**Oryza sativa VTE1 – Probable tocopherol cyclase, chloroplastic**

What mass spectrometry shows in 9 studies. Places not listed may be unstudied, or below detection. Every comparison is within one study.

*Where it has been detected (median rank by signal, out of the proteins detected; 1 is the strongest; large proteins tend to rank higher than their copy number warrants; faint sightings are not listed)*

leaf (Oryza sativa with Magnaporthe oryzae): no. 360 of 2300 (1 study)
leaf: no. 870 of 6200 (7 studies, 310 to 2300)
shoot: no. 1000 of 4300 (1 study)
shoot (Oryza sativa with Rhizoctonia solani): no. 1100 of 4300 (1 study)
seedling: no. 1900 of 4200 (1 study)
seed: no. 3200 of 6000 (1 study)

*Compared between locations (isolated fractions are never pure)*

seed vs leaf, in Oryza sativa: 1.9-fold lower (n=3)